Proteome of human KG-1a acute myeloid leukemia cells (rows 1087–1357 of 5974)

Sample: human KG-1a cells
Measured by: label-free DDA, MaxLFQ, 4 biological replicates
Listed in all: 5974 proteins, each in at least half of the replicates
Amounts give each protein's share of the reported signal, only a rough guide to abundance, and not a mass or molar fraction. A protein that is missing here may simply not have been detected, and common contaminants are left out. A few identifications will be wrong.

Rank	Gene	Protein name	Abundance (%)
1087	TBL1XR1	F-box-like/WD repeat-containing protein TBL1XR1	0.017
1088	NPM3	Nucleoplasmin-3	0.017
1089	RBM12	RNA-binding protein 12	0.017
1090	LAMP2	Lysosome-associated membrane glycoprotein 2	0.017
1091	SUCLA2	Succinate--CoA ligase [ADP-forming] subunit beta, mitochondrial	0.017
1092	MTSS1	Protein MTSS 1	0.017
1093	UBXN7	UBX domain-containing protein 7	0.017
1094	CYC1	Cytochrome c1, heme protein, mitochondrial	0.017
1095	DOCK8	Dedicator of cytokinesis protein 8	0.016
1096	EPS15	Epidermal growth factor receptor substrate 15	0.016
1097	ATP13A1	Endoplasmic reticulum transmembrane helix translocase	0.016
1098	SNRPB2	U2 small nuclear ribonucleoprotein B''	0.016
1099	HDGFL2	Hepatoma-derived growth factor-related protein 2	0.016
1100	SYMPK	Symplekin	0.016
1101	AK3	GTP:AMP phosphotransferase AK3, mitochondrial	0.016
1102	NANS	N-acetylneuraminate-9-phosphate synthase	0.016
1103	CMPK1	UMP-CMP kinase	0.016
1104	ACTL6A	Actin-like protein 6A	0.016
1105	HSPA4L	Heat shock 70 kDa protein 4L	0.016
1106	NUP133	Nuclear pore complex protein Nup133	0.016
1107	TPD52L2	Tumor protein D54	0.016
1108	SLC16A1	Monocarboxylate transporter 1	0.016
1109	PC	Pyruvate carboxylase, mitochondrial	0.016
1110	IPO9	Importin-9	0.016
1111	SRSF10	Serine/arginine-rich splicing factor 10	0.016
1112	GBP1	Guanylate-binding protein 1	0.016
1113	GSR	Glutathione reductase, mitochondrial	0.016
1114	RRP1B	Ribosomal RNA processing protein 1 homolog B	0.016
1115	SNW1	SNW domain-containing protein 1	0.016
1116	WDR43	WD repeat-containing protein 43	0.016
1117	ACAA2	3-ketoacyl-CoA thiolase, mitochondrial	0.016
1118	BCCIP	BRCA2 and CDKN1A-interacting protein	0.016
1119	ANXA6	Annexin	0.016
1120	GMEB2	Glucocorticoid modulatory element-binding protein 2	0.016
1121	THOC2	THO complex subunit 2	0.016
1122	GET3	ATPase GET3	0.016
1123	SRCAP	Helicase SRCAP	0.016
1124	SH3GLB1	Endophilin-B1	0.016
1125	BOP1	Ribosome biogenesis protein BOP1	0.016
1126	TWF2	Twinfilin-2	0.016
1127	TCOF1	Treacle protein	0.016
1128	ZFR	Zinc finger RNA-binding protein	0.016
1129	GPT2	Alanine aminotransferase 2	0.016
1130	CCDC47	PAT complex subunit CCDC47	0.016
1131	ARHGEF6	Rho guanine nucleotide exchange factor 6	0.016
1132	NCAPG	Condensin complex subunit 3	0.016
1133	RRP12	RRP12-like protein	0.016
1134	FADS2	Acyl-CoA 6-desaturase	0.016
1135	TOMM20	Mitochondrial import receptor subunit TOM20 homolog	0.016
1136	DYNC1I2	Cytoplasmic dynein 1 intermediate chain 2	0.016
1137	PHF5A	PHD finger-like domain-containing protein 5A	0.016
1138	PGRMC1	Membrane-associated progesterone receptor component 1	0.016
1139	SEC63	Translocation protein SEC63 homolog	0.016
1140	PLAA	Phospholipase A-2-activating protein	0.016
1141	SORD	Sorbitol dehydrogenase	0.016
1142	AP2M1	AP-2 complex subunit mu	0.016
1143	DNAJC7	DnaJ homolog subfamily C member 7	0.016
1144	TIMM13	Mitochondrial import inner membrane translocase subunit Tim13	0.016
1145	PSMB4	Proteasome subunit beta type-4	0.016
1146	PACSIN2	Protein kinase C and casein kinase substrate in neurons protein 2	0.016
1147	SRPRA	Signal recognition particle receptor subunit alpha	0.016
1148	TECR	Very-long-chain enoyl-CoA reductase	0.016
1149	CASP4	Caspase-4	0.016
1150	ICAM3	Intercellular adhesion molecule 3	0.016
1151	ZC3H15	Zinc finger CCCH domain-containing protein 15	0.016
1152	UBE2M	NEDD8-conjugating enzyme Ubc12	0.016
1153	MYCBP2	E3 ubiquitin-protein ligase MYCBP2	0.016
1154	UBE2K	Ubiquitin-conjugating enzyme E2 K	0.016
1155	TCERG1	Transcription elongation regulator 1	0.016
1156	UNCX	Homeobox protein unc-4 homolog	0.016
1157	COX6B1	Cytochrome c oxidase subunit 6B1	0.016
1158	CLINT1	Clathrin interactor 1	0.016
1159	GRPEL1	GrpE protein homolog 1, mitochondrial	0.016
1160	SF3A2	Splicing factor 3A subunit 2	0.015
1161	RDX	Radixin	0.015
1162	SRSF5	Serine/arginine-rich splicing factor 5	0.015
1163	VAMP8	Vesicle-associated membrane protein 8	0.015
1164	ILKAP	Integrin-linked kinase-associated serine/threonine phosphatase 2C	0.015
1165	GPHN	Gephyrin	0.015
1166	MAPK14	Mitogen-activated protein kinase 14	0.015
1167	FTSJ3	pre-rRNA 2'-O-ribose RNA methyltransferase FTSJ3	0.015
1168	PMPCA	Mitochondrial-processing peptidase subunit alpha	0.015
1169	PRKAR1A	cAMP-dependent protein kinase type I-alpha regulatory subunit	0.015
1170	H2AC21	Histone H2A type 2-B	0.015
1171	UNC45A	Protein unc-45 homolog A	0.015
1172	DNAJB1	DnaJ homolog subfamily B member 1	0.015
1173	UMPS	Uridine 5'-monophosphate synthase	0.015
1174	CRYZ	Quinone oxidoreductase	0.015
1175	RNASEH2A	Ribonuclease H2 subunit A	0.015
1176	CARHSP1	Calcium-regulated heat-stable protein 1	0.015
1177	USP9X	Ubiquitin carboxyl-terminal hydrolase 9X	0.015
1178	RPS6KA1	Ribosomal protein S6 kinase alpha-1	0.015
1179	ATP5PO	ATP synthase peripheral stalk subunit OSCP, mitochondrial	0.015
1180	RPL36AL	Ribosomal protein eL42-like	0.015
1181	PPT1	Palmitoyl-protein thioesterase 1	0.015
1182	MBNL1	Muscleblind-like protein 1	0.015
1183	RNPEP	Aminopeptidase B	0.015
1184	AP2A2	AP-2 complex subunit alpha-2	0.015
1185	DYNC1LI1	Cytoplasmic dynein 1 light intermediate chain 1	0.015
1186	PCNP	PEST proteolytic signal-containing nuclear protein	0.015
1187	MAPKAPK3	MAP kinase-activated protein kinase 3	0.015
1188	TIAL1	Nucleolysin TIAR	0.015
1189	NDE1	Nuclear distribution protein nudE homolog 1	0.015
1190	PPP6R1	Serine/threonine-protein phosphatase 6 regulatory subunit 1	0.015
1191	CDV3	Protein CDV3 homolog	0.015
1192	LSM14A	Protein LSM14 homolog A	0.015
1193	HBS1L	HBS1-like protein	0.015
1194	H1-10	Histone H1.10	0.015
1195	COTL1	Coactosin-like protein	0.015
1196	SASH3	SAM and SH3 domain-containing protein 3	0.015
1197	RCSD1	CapZ-interacting protein	0.015
1198	DDX23	Probable ATP-dependent RNA helicase DDX23	0.015
1199	IFIT5	Interferon-induced protein with tetratricopeptide repeats 5	0.015
1200	KMT2A	Histone-lysine N-methyltransferase 2A	0.015
1201	VPS13C	Intermembrane lipid transfer protein VPS13C	0.015
1202	NCBP1	Nuclear cap-binding protein subunit 1	0.015
1203	ZRANB2	Zinc finger Ran-binding domain-containing protein 2	0.015
1204	ROCK1	Rho-associated protein kinase 1	0.015
1205	APMAP	Adipocyte plasma membrane-associated protein	0.015
1206	ACAD9	Complex I assembly factor ACAD9, mitochondrial	0.015
1207	PSAT1	Phosphoserine aminotransferase	0.015
1208	ACACA	Acetyl-CoA carboxylase 1	0.015
1209	KPNA1	Importin subunit alpha-5	0.015
1210	CEBPZ	CCAAT/enhancer-binding protein zeta	0.015
1211	TRMT10C	tRNA methyltransferase 10 homolog C	0.015
1212	MARCKS	Myristoylated alanine-rich C-kinase substrate	0.015
1213	NFKB1	Nuclear factor NF-kappa-B p105 subunit	0.015
1214	SRRM1	Serine/arginine repetitive matrix protein 1	0.015
1215	SEC22B	Vesicle-trafficking protein SEC22b	0.015
1216	PITPNB	Phosphatidylinositol transfer protein beta isoform	0.015
1217	ARPC5L	Actin-related protein 2/3 complex subunit 5-like protein	0.015
1218	DHCR24	Delta(24)-sterol reductase	0.015
1219	UBXN1	UBX domain-containing protein 1	0.015
1220	KLC1	Kinesin light chain 1	0.015
1221	CIP29	CIP29 protein	0.015
1222	ARHGAP15	Rho GTPase-activating protein 15	0.015
1223	NEK9	Serine/threonine-protein kinase Nek9	0.015
1224	ATP6V1C1	V-type proton ATPase subunit C 1	0.014
1225	GIGYF2	GRB10-interacting GYF protein 2	0.014
1226	FNBP1	Formin-binding protein 1	0.014
1227	PTPN7	Tyrosine-protein phosphatase non-receptor type 7	0.014
1228	TXNDC12	Thioredoxin domain-containing protein 12	0.014
1229	PM20D2	Xaa-Arg dipeptidase	0.014
1230	DCTN1	Dynactin subunit 1	0.014
1231	CHCHD3	MICOS complex subunit MIC19	0.014
1232	SH3KBP1	SH3 domain-containing kinase-binding protein 1	0.014
1233	UQCRH	Cytochrome b-c1 complex subunit 6, mitochondrial	0.014
1234	GNG2	Guanine nucleotide-binding protein G(I)/G(S)/G(O) subunit gamma-2	0.014
1235	RAB6A	Ras-related protein Rab-6A	0.014
1236	PSMB9	Proteasome subunit beta type-9	0.014
1237	RBM17	Splicing factor 45	0.014
1238	XPO7	Exportin-7	0.014
1239	EPS15L1	Epidermal growth factor receptor substrate 15-like 1	0.014
1240	MDC1	Mediator of DNA damage checkpoint protein 1	0.014
1241	MT2A/MT1G	Metallothionein-2	0.014
1242	SCAMP3	Secretory carrier-associated membrane protein 3	0.014
1243	BTF3L4	Transcription factor BTF3 homolog 4	0.014
1244	WDR12	Ribosome biogenesis protein WDR12	0.014
1245	NAA10	N-alpha-acetyltransferase 10	0.014
1246	DPY30	Protein dpy-30 homolog	0.014
1247	SNRPB/SNRPN	Small nuclear ribonucleoprotein-associated proteins B and B'	0.014
1248	NME1	Nucleoside diphosphate kinase A	0.014
1249	MAP2K2	Dual specificity mitogen-activated protein kinase kinase 2	0.014
1250	IVD	Isovaleryl-CoA dehydrogenase, mitochondrial	0.014
1251	RB1	Retinoblastoma-associated protein	0.014
1252	HMGB3	High mobility group protein B3	0.014
1253	MTAP	S-methyl-5'-thioadenosine phosphorylase	0.014
1254	SMU1	WD40 repeat-containing protein SMU1	0.014
1255	RFC2	Replication factor C subunit 2	0.014
1256	SNRPC	U1 small nuclear ribonucleoprotein C	0.014
1257	RPL38	Large ribosomal subunit protein eL38	0.014
1258	C9orf78	Splicing factor C9orf78	0.014
1259	NDUFV1	NADH dehydrogenase [ubiquinone] flavoprotein 1, mitochondrial	0.014
1260	ATP5IF1	ATPase inhibitor, mitochondrial	0.014
1261	ECI2	Enoyl-CoA delta isomerase 2	0.014
1262	DR1	Protein Dr1	0.014
1263	PSMB3	Proteasome subunit beta type-3	0.014
1264	CWC27	Spliceosome-associated protein CWC27 homolog	0.014
1265	TAP2	Antigen peptide transporter 2	0.014
1266	SEC24C	Protein transport protein Sec24C	0.014
1267	FAM162A	Protein FAM162A	0.014
1268	MMS19	MMS19 nucleotide excision repair protein homolog	0.014
1269	PPAT	Amidophosphoribosyltransferase	0.014
1270	NIT2	Omega-amidase NIT2	0.014
1271	HSD17B4	Peroxisomal multifunctional enzyme type 2	0.014
1272	ASMTL	Probable bifunctional dTTP/UTP pyrophosphatase/methyltransferase protein	0.014
1273	RPS10	Small ribosomal subunit protein eS10	0.014
1274	ADAM10	Disintegrin and metalloproteinase domain-containing protein 10	0.014
1275	ACOT7	Cytosolic acyl coenzyme A thioester hydrolase	0.014
1276	SERPINB6	Serpin B6	0.014
1277	VPS26B	Vacuolar protein sorting-associated protein 26B	0.014
1278	ARL6IP5	PRA1 family protein 3	0.013
1279	CD109	CD109 antigen	0.013
1280	PIN1	Peptidyl-prolyl cis-trans isomerase NIMA-interacting 1	0.013
1281	UTP20	Small subunit processome component 20 homolog	0.013
1282	ALDH5A1	Succinate-semialdehyde dehydrogenase, mitochondrial	0.013
1283	CLUH	Clustered mitochondria protein homolog	0.013
1284	GOT1	Aspartate aminotransferase, cytoplasmic	0.013
1285	ATP5F1D	ATP synthase F(1) complex subunit delta, mitochondrial	0.013
1286	PRPF3	U4/U6 small nuclear ribonucleoprotein Prp3	0.013
1287	AHCYL1	S-adenosylhomocysteine hydrolase-like protein 1	0.013
1288	IMPA1	Inositol monophosphatase 1	0.013
1289	HMGN5	High mobility group nucleosome-binding domain-containing protein 5	0.013
1290	CD2AP	CD2-associated protein	0.013
1291	PICALM	Phosphatidylinositol-binding clathrin assembly protein	0.013
1292	CALU	Calumenin	0.013
1293	TIPRL	TIP41-like protein	0.013
1294	HAT1	Histone acetyltransferase type B catalytic subunit	0.013
1295	AMPD2	AMP deaminase 2	0.013
1296	TBL3	Transducin beta-like protein 3	0.013
1297	PUM3	Pumilio homolog 3	0.013
1298	THYN1	Thymocyte nuclear protein 1	0.013
1299	RFC5	Replication factor C subunit 5	0.013
1300	HDHD5	Haloacid dehalogenase-like hydrolase domain-containing 5	0.013
1301	MRTO4	mRNA turnover protein 4 homolog	0.013
1302	TIMM8B	Mitochondrial import inner membrane translocase subunit Tim8 B	0.013
1303	UBR7	Putative E3 ubiquitin-protein ligase UBR7	0.013
1304	PTPN11	Tyrosine-protein phosphatase non-receptor type 11	0.013
1305	USP24	Ubiquitin carboxyl-terminal hydrolase 24	0.013
1306	CNPY3	Protein canopy homolog 3	0.013
1307	IRF2BP2	Interferon regulatory factor 2-binding protein 2	0.013
1308	RCN1	Reticulocalbin-1	0.013
1309	NAMPT	Nicotinamide phosphoribosyltransferase	0.013
1310	AFG3L2	Mitochondrial inner membrane m-AAA protease component AFG3L2	0.013
1311	SWAP70	Switch-associated protein 70	0.013
1312	THUMPD1	THUMP domain-containing protein 1	0.013
1313	YWHAH	14-3-3 protein eta	0.013
1314	OXSR1	Serine/threonine-protein kinase OSR1	0.013
1315	CTNNB1	Catenin beta-1	0.013
1316	SNX3	Sorting nexin-3	0.013
1317	ALDH1B1	Aldehyde dehydrogenase X, mitochondrial	0.013
1318	SF3B5	Splicing factor 3B subunit 5	0.013
1319	GOLGA8R	Golgin subfamily A member 8R	0.013
1320	NUP214	Nuclear pore complex protein Nup214	0.013
1321	ADGRE5	Adhesion G protein-coupled receptor E5	0.013
1322	CHD2	Chromodomain-helicase-DNA-binding protein 2	0.013
1323	SEC13	Protein SEC13 homolog	0.013
1324	SRP54	Signal recognition particle subunit SRP54	0.013
1325	ELOC	Elongin-C	0.013
1326	DNAJB11	DnaJ homolog subfamily B member 11	0.013
1327	GRSF1	G-rich sequence factor 1	0.013
1328	RPL35	Large ribosomal subunit protein uL29	0.013
1329	HMGN2	Non-histone chromosomal protein HMG-17	0.013
1330	TXLNA	Alpha-taxilin	0.013
1331	FAM98B	Protein FAM98B	0.013
1332	PRKCQ	Protein kinase C theta type	0.013
1333	ALDOC	Fructose-bisphosphate aldolase C	0.013
1334	BCAT2	Branched-chain-amino-acid aminotransferase, mitochondrial	0.013
1335	NPC2	NPC intracellular cholesterol transporter 2	0.013
1336	NPLOC4	Nuclear protein localization protein 4 homolog	0.013
1337	PSMB10	Proteasome subunit beta type-10	0.013
1338	NUP107	Nuclear pore complex protein Nup107	0.013
1339	MYO9B	Unconventional myosin-IXb	0.013
1340	PTK2B	Protein-tyrosine kinase 2-beta	0.013
1341	UCHL3	Ubiquitin carboxyl-terminal hydrolase isozyme L3	0.013
1342	GMDS	GDP-mannose 4,6 dehydratase	0.013
1343	THOC3	THO complex subunit 3	0.013
1344	PLCB2	1-phosphatidylinositol 4,5-bisphosphate phosphodiesterase beta-2	0.013
1345	RTN3	Reticulon-3	0.013
1346	MTCH2	Mitochondrial carrier homolog 2	0.013
1347	CCDC6	Coiled-coil domain-containing protein 6	0.013
1348	MIA3	Transport and Golgi organization protein 1 homolog	0.013
1349	RPA2	Replication protein A 32 kDa subunit	0.013
1350	TMSB10	Thymosin beta-10	0.013
1351	CPSF1	Cleavage and polyadenylation specificity factor subunit 1	0.013
1352	GALNT2	Polypeptide N-acetylgalactosaminyltransferase 2	0.013
1353	ARF4	ADP-ribosylation factor 4	0.013
1354	RIF1	Telomere-associated protein RIF1	0.013
1355	LIG3	DNA ligase 3	0.013
1356	PNPT1	Polyribonucleotide nucleotidyltransferase 1, mitochondrial	0.013
1357	ERGIC1	Endoplasmic reticulum-Golgi intermediate compartment protein 1	0.013